uraA – Uracil permease, Escherichia coli [P0AGM7]

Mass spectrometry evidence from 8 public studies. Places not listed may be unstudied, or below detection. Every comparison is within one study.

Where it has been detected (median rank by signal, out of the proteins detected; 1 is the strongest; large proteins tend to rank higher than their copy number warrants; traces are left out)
cultured cells	no. 1200 of 2400 (6 studies, 680 to 2000)

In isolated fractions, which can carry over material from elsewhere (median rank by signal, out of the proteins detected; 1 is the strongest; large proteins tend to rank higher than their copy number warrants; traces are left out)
cultured cells, protein aggregates	no. 680 of 2400 (1 study)

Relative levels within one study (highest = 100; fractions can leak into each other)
fractions of cultured cells: membrane vesicles, gradient fraction 4 100, membrane vesicles, gradient fraction 3 90, membrane vesicles, gradient fraction 5 72, membrane vesicles, gradient fraction 2 66, down to membrane vesicles 28

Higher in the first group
5x rnpA49 amplification vs rnpA49 parent, both at 30 C [Escherichia coli K-12 MG1655 cultures]: 1.7x (n=2)

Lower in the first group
editing-deficient IleRS vs wild-type IleRS, both with clpB deletion and valine added [Escherichia coli K-12 cells]: 2.2x (n=4)
valine added vs no addition, editing-deficient IleRS with clpB deletion [Escherichia coli K-12 cells]: 2.5x (n=4)
norvaline added vs no addition, editing-deficient IleRS with clpB deletion [Escherichia coli K-12 cells]: 1.7x (n=4)
valine added vs no addition, editing-deficient IleRS [Escherichia coli K-12 cells]: 2.2x (n=4)
norvaline added vs no addition, editing-deficient IleRS [Escherichia coli K-12 cells]: 1.7x (n=4)
fur deletion vs wild type, anaerobic growth [uropathogenic Escherichia coli CFT073 cells grown in MOPS glucose minimal medium]: 1.6x (n=3)
aerobic vs anaerobic growth, wild type [Escherichia coli K-12 MG1655 cells grown in MOPS glucose minimal medium]: 1.6x (n=3)
Resc4 expression vs natural metC expression [soluble fraction of E. coli delta metC cells grown in minimal medium to stationary phase]: 8.3x (n=3)